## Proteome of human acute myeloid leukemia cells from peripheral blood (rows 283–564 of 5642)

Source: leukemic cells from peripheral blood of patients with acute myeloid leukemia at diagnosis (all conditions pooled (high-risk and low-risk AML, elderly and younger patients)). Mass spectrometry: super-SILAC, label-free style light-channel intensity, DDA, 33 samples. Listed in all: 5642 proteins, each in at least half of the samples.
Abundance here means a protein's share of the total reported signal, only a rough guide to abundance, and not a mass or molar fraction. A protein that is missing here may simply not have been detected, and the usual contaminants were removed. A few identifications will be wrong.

| gene | protein name | abundance (%) | detected in |
| --- | --- | --- | --- |
| DDOST | Dolichyl-diphosphooligosaccharide--protein glycosyltransferase 48 kDa subunit | 0.058 | 33/33 |
| RAB11B/RAB11A | Ras-related protein Rab-11B | 0.058 | 33/33 |
| HK1 | Hexokinase-1 | 0.058 | 33/33 |
| RPLP1 | Large ribosomal subunit protein P1 | 0.058 | 33/33 |
| ARHGDIA | Rho GDP-dissociation inhibitor 1 | 0.058 | 33/33 |
| CAPN1 | Calpain-1 catalytic subunit | 0.058 | 33/33 |
| NOP58 | Nucleolar protein 58 | 0.058 | 33/33 |
| G6PD | Glucose-6-phosphate 1-dehydrogenase | 0.058 | 33/33 |
| ARPC4 | Actin-related protein 2/3 complex subunit 4 | 0.057 | 33/33 |
| PYGL | Glycogen phosphorylase, liver form | 0.057 | 33/33 |
| HNRNPUL1 | Heterogeneous nuclear ribonucleoprotein U-like protein 1 | 0.057 | 33/33 |
| PEBP1 | Phosphatidylethanolamine-binding protein 1 | 0.057 | 33/33 |
| ARPC5 | Actin-related protein 2/3 complex subunit 5 | 0.056 | 33/33 |
| ACTG1 | Actin, cytoplasmic 2 | 0.056 | 33/33 |
| TPR | Nucleoprotein TPR | 0.056 | 33/33 |
| RPS17 | Small ribosomal subunit protein eS17 | 0.056 | 33/33 |
| TMPO | Lamina-associated polypeptide 2, isoform alpha | 0.056 | 33/33 |
| SUPT16H | FACT complex subunit SPT16 | 0.056 | 33/33 |
| RPL17 | Large ribosomal subunit protein uL22 | 0.055 | 33/33 |
| ANP32B | Acidic leucine-rich nuclear phosphoprotein 32 family member B | 0.055 | 33/33 |
| PRTN3 | Myeloblastin | 0.055 | 33/33 |
| CCT7 | T-complex protein 1 subunit eta | 0.055 | 33/33 |
| PGM2 | Phosphopentomutase | 0.055 | 33/33 |
| CA2 | Carbonic anhydrase 2 | 0.055 | 33/33 |
| LTA4H | Leukotriene A-4 hydrolase | 0.055 | 33/33 |
| ATP2A3 | Sarcoplasmic/endoplasmic reticulum calcium ATPase 3 | 0.055 | 33/33 |
| MCM3 | DNA replication licensing factor MCM3 | 0.054 | 33/33 |
| RPL13 | Large ribosomal subunit protein eL13 | 0.054 | 33/33 |
| RPL8 | Large ribosomal subunit protein uL2 | 0.054 | 33/33 |
| IFI16 | Gamma-interferon-inducible protein 16 | 0.054 | 33/33 |
| MCM6 | DNA replication licensing factor MCM6 | 0.054 | 33/33 |
| RPS16 | Small ribosomal subunit protein uS9 | 0.053 | 33/33 |
| MYO1G | Unconventional myosin-Ig | 0.053 | 33/33 |
| YWHAG | 14-3-3 protein gamma | 0.053 | 33/33 |
| RAB1A | Ras-related protein Rab-1A | 0.053 | 33/33 |
| DLD | Dihydrolipoyl dehydrogenase, mitochondrial | 0.052 | 33/33 |
| APMAP | Adipocyte plasma membrane-associated protein | 0.052 | 33/33 |
| COMT | Catechol O-methyltransferase | 0.052 | 33/33 |
| CAND1 | Cullin-associated NEDD8-dissociated protein 1 | 0.052 | 33/33 |
| CAPG | Macrophage-capping protein | 0.052 | 33/33 |
| HSD17B10 | 3-hydroxyacyl-CoA dehydrogenase type-2 | 0.052 | 33/33 |
| RPL11 | Large ribosomal subunit protein uL5 | 0.051 | 33/33 |
| SDHA | Succinate dehydrogenase [ubiquinone] flavoprotein subunit, mitochondrial | 0.051 | 33/33 |
| STAM | Signal transducing adapter molecule 1 | 0.051 | 33/33 |
| XPO1 | Exportin-1 | 0.051 | 33/33 |
| EEF1D | Elongation factor 1-delta | 0.051 | 33/33 |
| HYOU1 | Hypoxia up-regulated protein 1 | 0.051 | 33/33 |
| PDCD6IP | Programmed cell death 6-interacting protein | 0.051 | 33/33 |
| VPS35 | Vacuolar protein sorting-associated protein 35 | 0.051 | 33/33 |
| DHX15 | ATP-dependent RNA helicase DHX15 | 0.051 | 33/33 |
| RPL30 | Large ribosomal subunit protein eL30 | 0.051 | 33/33 |
| YWHAH | 14-3-3 protein eta | 0.05 | 33/33 |
| PPP2R1A | Serine/threonine-protein phosphatase 2A 65 kDa regulatory subunit A alpha isoform | 0.05 | 33/33 |
| EPRS1 | Bifunctional glutamate/proline--tRNA ligase | 0.05 | 33/33 |
| PRDX2 | Peroxiredoxin-2 | 0.05 | 33/33 |
| SLC25A5 | ADP/ATP translocase 2 | 0.05 | 33/33 |
| NUP210 | Nuclear pore membrane glycoprotein 210 | 0.05 | 33/33 |
| COPB1 | Coatomer subunit beta | 0.05 | 33/33 |
| RPL22 | Large ribosomal subunit protein eL22 | 0.05 | 33/33 |
| MYL12A/MYL12B | Myosin regulatory light chain 12A | 0.05 | 33/33 |
| ALB | Albumin | 0.05 | 33/33 |
| RPS25 | Small ribosomal subunit protein eS25 | 0.05 | 33/33 |
| SF3B2 | Splicing factor 3B subunit 2 | 0.05 | 33/33 |
| RPL12 | Large ribosomal subunit protein uL11 | 0.049 | 33/33 |
| FUBP1 | Far upstream element-binding protein 1 | 0.049 | 33/33 |
| TXNDC5 | Thioredoxin domain-containing protein 5 | 0.049 | 33/33 |
| SMC1A | Structural maintenance of chromosomes protein 1A | 0.049 | 33/33 |
| TUBB2B | Tubulin beta-2B chain | 0.049 | 33/33 |
| COPB2 | Coatomer subunit beta' | 0.048 | 33/33 |
| U2AF2 | Splicing factor U2AF 65 kDa subunit | 0.048 | 33/33 |
| HSPA4 | Heat shock 70 kDa protein 4 | 0.048 | 33/33 |
| ACAT1 | Acetyl-CoA acetyltransferase, mitochondrial | 0.048 | 33/33 |
| RPS15A | Small ribosomal subunit protein uS8 | 0.048 | 33/33 |
| GSTK1 | Glutathione S-transferase kappa 1 | 0.048 | 33/33 |
| RPL18 | Large ribosomal subunit protein eL18 | 0.048 | 33/33 |
| ANP32E | Acidic leucine-rich nuclear phosphoprotein 32 family member E | 0.048 | 33/33 |
| COTL1 | Coactosin-like protein | 0.047 | 33/33 |
| ACAA2 | 3-ketoacyl-CoA thiolase, mitochondrial | 0.047 | 33/33 |
| RUVBL1 | RuvB-like 1 | 0.047 | 33/33 |
| FTL | Ferritin light chain | 0.047 | 33/33 |
| SNRPD2 | Small nuclear ribonucleoprotein Sm D2 | 0.047 | 33/33 |
| RPL13A | Large ribosomal subunit protein uL13 | 0.047 | 33/33 |
| FASN | Fatty acid synthase | 0.047 | 33/33 |
| RPL10 | Large ribosomal subunit protein uL16 | 0.047 | 33/33 |
| COX4I1 | Cytochrome c oxidase subunit 4 isoform 1, mitochondrial | 0.047 | 33/33 |
| RPL23 | Large ribosomal subunit protein uL14 | 0.047 | 33/33 |
| ATP5F1C | ATP synthase F(1) complex subunit gamma, mitochondrial | 0.047 | 33/33 |
| UQCRC2 | Cytochrome b-c1 complex subunit 2, mitochondrial | 0.047 | 33/33 |
| MCM4 | DNA replication licensing factor MCM4 | 0.046 | 33/33 |
| PSMA7 | Proteasome subunit alpha type-7 | 0.046 | 33/33 |
| KHDRBS1 | KH domain-containing, RNA-binding, signal transduction-associated protein 1 | 0.046 | 33/33 |
| ERLIN2 | Erlin-2 | 0.046 | 33/33 |
| YWHAQ | 14-3-3 protein theta | 0.046 | 33/33 |
| SH3BGRL3 | SH3 domain-binding glutamic acid-rich-like protein 3 | 0.046 | 33/33 |
| CHD4 | Chromodomain-helicase-DNA-binding protein 4 | 0.046 | 33/33 |
| MYL9 | Myosin regulatory light polypeptide 9 | 0.046 | 33/33 |
| SLC33A1 | Acetyl-coenzyme A transporter 1 | 0.045 | 33/33 |
| MCM7 | DNA replication licensing factor MCM7 | 0.045 | 33/33 |
| SUN2 | SUN domain-containing protein 2 | 0.045 | 33/33 |
| CCAR2 | Cell cycle and apoptosis regulator protein 2 | 0.045 | 33/33 |
| RPL23A | Large ribosomal subunit protein uL23 | 0.045 | 33/33 |
| CPT1A | Carnitine O-palmitoyltransferase 1, liver isoform | 0.045 | 33/33 |
| C1QBP | Complement component 1 Q subcomponent-binding protein, mitochondrial | 0.045 | 33/33 |
| RPL21 | Large ribosomal subunit protein eL21 | 0.044 | 33/33 |
| DDX1 | ATP-dependent RNA helicase DDX1 | 0.044 | 33/33 |
| ATIC | Bifunctional purine biosynthesis protein ATIC | 0.044 | 33/33 |
| RUVBL2 | RuvB-like 2 | 0.044 | 33/33 |
| MT-CO2 | Cytochrome c oxidase subunit 2 | 0.044 | 33/33 |
| ALDOC | Fructose-bisphosphate aldolase C | 0.044 | 33/33 |
| SEPTIN1 | Septin-1 | 0.044 | 33/33 |
| DDB1 | DNA damage-binding protein 1 | 0.044 | 33/33 |
| AZU1 | Azurocidin | 0.044 | 33/33 |
| FBLN1 | Fibulin-1 | 0.044 | 33/33 |
| GCA | Grancalcin | 0.043 | 33/33 |
| DPYSL2 | Dihydropyrimidinase-related protein 2 | 0.043 | 33/33 |
| STOM | Stomatin | 0.043 | 33/33 |
| FLNB | Filamin-B | 0.043 | 33/33 |
| PLIN3 | Perilipin-3 | 0.043 | 33/33 |
| ATP6V1A | V-type proton ATPase catalytic subunit A | 0.043 | 33/33 |
| MTHFD1 | C-1-tetrahydrofolate synthase, cytoplasmic | 0.043 | 33/33 |
| HADH | Hydroxyacyl-coenzyme A dehydrogenase, mitochondrial | 0.043 | 33/33 |
| RPL14 | Large ribosomal subunit protein eL14 | 0.043 | 33/33 |
| PTGES3 | Prostaglandin E synthase 3 | 0.043 | 33/33 |
| ANXA3 | Annexin A3 | 0.043 | 31/33 |
| GATD3 | Glutamine amidotransferase-like class 1 domain-containing protein 3, mitochondrial | 0.043 | 33/33 |
| TOP1 | DNA topoisomerase 1 | 0.043 | 33/33 |
| SSRP1 | FACT complex subunit SSRP1 | 0.043 | 33/33 |
| SMC3 | Structural maintenance of chromosomes protein 3 | 0.043 | 33/33 |
| SF3A1 | Splicing factor 3A subunit 1 | 0.043 | 33/33 |
| GSTO1 | Glutathione S-transferase omega-1 | 0.042 | 33/33 |
| AP2B1 | AP-2 complex subunit beta | 0.042 | 33/33 |
| MAN2B1 | Lysosomal alpha-mannosidase | 0.042 | 33/33 |
| HBD | Hemoglobin subunit delta | 0.042 | 33/33 |
| RPL6 | Large ribosomal subunit protein eL6 | 0.042 | 33/33 |
| HSD17B4 | Peroxisomal multifunctional enzyme type 2 | 0.042 | 33/33 |
| ANXA7 | Annexin A7 | 0.042 | 33/33 |
| NUP205 | Nuclear pore complex protein Nup205 | 0.041 | 33/33 |
| DEK | Protein DEK | 0.041 | 33/33 |
| THBS1 | Thrombospondin-1 | 0.041 | 33/33 |
| EEF1B2 | Elongation factor 1-beta | 0.041 | 33/33 |
| MCM2 | DNA replication licensing factor MCM2 | 0.041 | 33/33 |
| ATP5PO | ATP synthase peripheral stalk subunit OSCP, mitochondrial | 0.041 | 33/33 |
| DARS1 | Aspartate--tRNA ligase, cytoplasmic | 0.041 | 33/33 |
| SP100 | Nuclear autoantigen Sp-100 | 0.041 | 33/33 |
| U2AF1/U2AF1L4 | Splicing factor U2AF 35 kDa subunit | 0.041 | 33/33 |
| FH | Fumarate hydratase, mitochondrial | 0.04 | 33/33 |
| COPG1 | Coatomer subunit gamma-1 | 0.04 | 33/33 |
| PCNA | Proliferating cell nuclear antigen | 0.04 | 33/33 |
| BCAP31 | B-cell receptor-associated protein 31 | 0.04 | 33/33 |
| SHMT2 | Serine hydroxymethyltransferase, mitochondrial | 0.04 | 33/33 |
| TRA2B | Transformer-2 protein homolog beta | 0.04 | 33/33 |
| RHOG | Rho-related GTP-binding protein RhoG | 0.04 | 33/33 |
| RPS14 | Small ribosomal subunit protein uS11 | 0.04 | 33/33 |
| NAPA | Alpha-soluble NSF attachment protein | 0.04 | 33/33 |
| EIF3C/EIF3CL | Eukaryotic translation initiation factor 3 subunit C | 0.04 | 33/33 |
| ATL3 | Atlastin-3 | 0.04 | 33/33 |
| RPS20 | Small ribosomal subunit protein uS10 | 0.039 | 33/33 |
| PDS5B | Sister chromatid cohesion protein PDS5 homolog B | 0.039 | 33/33 |
| RAB14 | Ras-related protein Rab-14 | 0.039 | 33/33 |
| SRP14 | Signal recognition particle 14 kDa protein | 0.039 | 33/33 |
| ELAVL1 | ELAV-like protein 1 | 0.039 | 33/33 |
| RTN4 | Reticulon-4 | 0.039 | 33/33 |
| LMAN2 | Vesicular integral-membrane protein VIP36 | 0.039 | 33/33 |
| SOD2 | Superoxide dismutase [Mn], mitochondrial | 0.039 | 33/33 |
| HEXB | Beta-hexosaminidase subunit beta | 0.039 | 33/33 |
| IQGAP2 | Ras GTPase-activating-like protein IQGAP2 | 0.039 | 33/33 |
| LAP3 | Cytosol aminopeptidase | 0.039 | 33/33 |
| PCBP2 | Poly(rC)-binding protein 2 | 0.039 | 33/33 |
| TXN | Thioredoxin | 0.039 | 33/33 |
| ETFB | Electron transfer flavoprotein subunit beta | 0.039 | 33/33 |
| ESYT2 | Extended synaptotagmin-2 | 0.039 | 33/33 |
| SRSF2 | Serine/arginine-rich splicing factor 2 | 0.039 | 33/33 |
| RPL27 | Large ribosomal subunit protein eL27 | 0.039 | 33/33 |
| HNRNPH3 | Heterogeneous nuclear ribonucleoprotein H3 | 0.039 | 33/33 |
| RPL27A | Large ribosomal subunit protein uL15 | 0.038 | 33/33 |
| MCM5 | DNA replication licensing factor MCM5 | 0.038 | 33/33 |
| NDUFS1 | NADH-ubiquinone oxidoreductase 75 kDa subunit, mitochondrial | 0.038 | 33/33 |
| NUDT21 | Cleavage and polyadenylation specificity factor subunit 5 | 0.038 | 33/33 |
| CYB5R3 | NADH-cytochrome b5 reductase 3 | 0.038 | 33/33 |
| DEFA3 | Neutrophil defensin 3 | 0.038 | 31/33 |
| IDH1 | Isocitrate dehydrogenase [NADP] cytoplasmic | 0.038 | 33/33 |
| HBG1 | Hemoglobin subunit gamma-1 | 0.038 | 30/33 |
| DOCK2 | Dedicator of cytokinesis protein 2 | 0.038 | 33/33 |
| SF3A3 | Splicing factor 3A subunit 3 | 0.037 | 33/33 |
| HLA-DRA | HLA class II histocompatibility antigen, DR alpha chain | 0.037 | 33/33 |
| RPL24 | Large ribosomal subunit protein eL24 | 0.037 | 33/33 |
| RPL9 | Large ribosomal subunit protein uL6 | 0.037 | 33/33 |
| GPX1 | Glutathione peroxidase 1 | 0.037 | 33/33 |
| H1-10 | Histone H1.10 | 0.037 | 33/33 |
| AHCY | Adenosylhomocysteinase | 0.037 | 33/33 |
| SERPINB6 | Serpin B6 | 0.037 | 33/33 |
| IMPDH2 | Inosine-5'-monophosphate dehydrogenase 2 | 0.037 | 33/33 |
| MIF | Macrophage migration inhibitory factor | 0.037 | 33/33 |
| ITGAM | Integrin alpha-M | 0.037 | 33/33 |
| RALY | RNA-binding protein Raly | 0.037 | 33/33 |
| CA1 | Carbonic anhydrase 1 | 0.036 | 33/33 |
| DDX5 | Probable ATP-dependent RNA helicase DDX5 | 0.036 | 33/33 |
| CDC42 | Cell division control protein 42 homolog | 0.036 | 33/33 |
| PAICS | Bifunctional phosphoribosylaminoimidazole carboxylase/phosphoribosylaminoimidazole succinocarboxamide synthetase | 0.036 | 33/33 |
| API5 | Apoptosis inhibitor 5 | 0.036 | 33/33 |
| SQOR | Sulfide:quinone oxidoreductase, mitochondrial | 0.036 | 33/33 |
| BPI | Bactericidal permeability-increasing protein | 0.036 | 31/33 |
| RPS10 | Small ribosomal subunit protein eS10 | 0.036 | 33/33 |
| PSMD11 | 26S proteasome non-ATPase regulatory subunit 11 | 0.036 | 33/33 |
| SMARCC2 | SWI/SNF complex subunit SMARCC2 | 0.036 | 33/33 |
| PABPN1/BCL2L2 | Polyadenylate-binding protein 2 | 0.036 | 33/33 |
| PLEK | Pleckstrin | 0.036 | 33/33 |
| SNRNP70 | U1 small nuclear ribonucleoprotein 70 kDa | 0.036 | 33/33 |
| GSR | Glutathione reductase, mitochondrial | 0.036 | 33/33 |
| CAPNS1 | Calpain small subunit 1 | 0.036 | 33/33 |
| RPL26 | Large ribosomal subunit protein uL24 | 0.036 | 33/33 |
| RTCB | RNA-splicing ligase RtcB homolog | 0.036 | 33/33 |
| RPA1 | Replication protein A 70 kDa DNA-binding subunit | 0.035 | 33/33 |
| PSMA6 | Proteasome subunit alpha type-6 | 0.035 | 33/33 |
| GOT2 | Aspartate aminotransferase, mitochondrial | 0.035 | 33/33 |
| LAMP2 | Lysosome-associated membrane glycoprotein 2 | 0.035 | 33/33 |
| DIAPH1 | Protein diaphanous homolog 1 | 0.035 | 33/33 |
| FABP5 | Fatty acid-binding protein 5 | 0.035 | 33/33 |
| GMFG | Glia maturation factor gamma | 0.035 | 33/33 |
| PDCD4 | Programmed cell death protein 4 | 0.035 | 33/33 |
| HSD17B11 | Estradiol 17-beta-dehydrogenase 11 | 0.035 | 33/33 |
| LBR | Delta(14)-sterol reductase LBR | 0.035 | 33/33 |
| ECHS1 | Enoyl-CoA hydratase, mitochondrial | 0.035 | 33/33 |
| ATP1A1 | Sodium/potassium-transporting ATPase subunit alpha-1 | 0.035 | 33/33 |
| UBE2N | Ubiquitin-conjugating enzyme E2 N | 0.035 | 33/33 |
| RPL18A | Large ribosomal subunit protein eL20 | 0.035 | 33/33 |
| HSPA6 | Heat shock 70 kDa protein 6 | 0.035 | 33/33 |
| DAZAP1 | DAZ-associated protein 1 | 0.035 | 33/33 |
| LONP1 | Lon protease homolog, mitochondrial | 0.035 | 33/33 |
| EXOSC7 | Exosome complex component RRP42 | 0.035 | 33/33 |
| CDC37 | Hsp90 co-chaperone Cdc37 | 0.034 | 33/33 |
| DDX3X | ATP-dependent RNA helicase DDX3X | 0.034 | 33/33 |
| EIF3B | Eukaryotic translation initiation factor 3 subunit B | 0.034 | 33/33 |
| CTSC | Dipeptidyl peptidase 1 | 0.034 | 33/33 |
| SEPTIN7 | Septin-7 | 0.034 | 33/33 |
| PYCARD | Apoptosis-associated speck-like protein containing a CARD | 0.034 | 33/33 |
| PFKL | ATP-dependent 6-phosphofructokinase, liver type | 0.034 | 33/33 |
| NIPSNAP3A | Protein NipSnap homolog 3A | 0.034 | 33/33 |
| ERAP1 | Endoplasmic reticulum aminopeptidase 1 | 0.034 | 33/33 |
| PSMA4 | Proteasome subunit alpha type-4 | 0.034 | 33/33 |
| TWF2 | Twinfilin-2 | 0.034 | 33/33 |
| GTF2I | General transcription factor II-I | 0.034 | 33/33 |
| APRT | Adenine phosphoribosyltransferase | 0.034 | 33/33 |
| LRRC59 | Leucine-rich repeat-containing protein 59 | 0.033 | 33/33 |
| UNC13D | Protein unc-13 homolog D | 0.033 | 33/33 |
| ARPC3 | Actin-related protein 2/3 complex subunit 3 | 0.033 | 33/33 |
| SAFB | Scaffold attachment factor B1 | 0.033 | 33/33 |
| EZR | Ezrin | 0.033 | 33/33 |
| TMEM43 | Transmembrane protein 43 | 0.032 | 33/33 |
| ME2 | NAD-dependent malic enzyme, mitochondrial | 0.032 | 33/33 |
| UGP2 | UTP--glucose-1-phosphate uridylyltransferase | 0.032 | 33/33 |
| SRRT | Serrate RNA effector molecule homolog | 0.032 | 33/33 |
| MYO1F | Unconventional myosin-If | 0.032 | 33/33 |
| NASP | Nuclear autoantigenic sperm protein | 0.032 | 33/33 |
| AP2A1 | AP-2 complex subunit alpha-1 | 0.032 | 33/33 |
| CYBB | NADPH oxidase 2 | 0.032 | 33/33 |
| PSMA5 | Proteasome subunit alpha type-5 | 0.032 | 33/33 |
| PPA1 | Inorganic pyrophosphatase | 0.032 | 33/33 |
| OGDH | 2-oxoglutarate dehydrogenase complex component E1 | 0.032 | 33/33 |
| SERBP1 | SERPINE1 mRNA-binding protein 1 | 0.032 | 33/33 |
| HNRNPDL | Heterogeneous nuclear ribonucleoprotein D-like | 0.032 | 33/33 |
| NSF | Vesicle-fusing ATPase | 0.032 | 33/33 |
| CPSF6 | Cleavage and polyadenylation specificity factor subunit 6 | 0.032 | 33/33 |
| SNRPB/SNRPN | Small nuclear ribonucleoprotein-associated proteins B and B' | 0.032 | 33/33 |
| ATP2A2 | Sarcoplasmic/endoplasmic reticulum calcium ATPase 2 | 0.031 | 33/33 |
| KARS1 | Lysine--tRNA ligase | 0.031 | 33/33 |
| ARHGAP1 | Rho GTPase-activating protein 1 | 0.031 | 33/33 |
| SEPTIN2 | Septin-2 | 0.031 | 33/33 |
| PSMA2 | Proteasome subunit alpha type-2 | 0.031 | 33/33 |
| VARS1 | Valine--tRNA ligase | 0.031 | 33/33 |
| LTF | Lactotransferrin | 0.031 | 26/33 |
| HCLS1 | Hematopoietic lineage cell-specific protein | 0.031 | 33/33 |
| IPO5 | Importin-5 | 0.031 | 33/33 |
| PDHA1 | Pyruvate dehydrogenase E1 component subunit alpha, somatic form, mitochondrial | 0.031 | 33/33 |
| DDX21 | Nucleolar RNA helicase 2 | 0.031 | 33/33 |
| PPA2 | Inorganic pyrophosphatase 2, mitochondrial | 0.03 | 33/33 |
| SMARCA5 | SWI/SNF-related matrix-associated actin-dependent regulator of chromatin subfamily A member 5 | 0.03 | 33/33 |
| CPNE1 | Copine-1 | 0.03 | 33/33 |
| TPP1 | Tripeptidyl-peptidase 1 | 0.03 | 33/33 |
| RPS23 | Small ribosomal subunit protein uS12 | 0.03 | 33/33 |
| RPS26/RPS26P11 | Small ribosomal subunit protein eS26 | 0.03 | 33/33 |
| PSMA1 | Proteasome subunit alpha type-1 | 0.03 | 33/33 |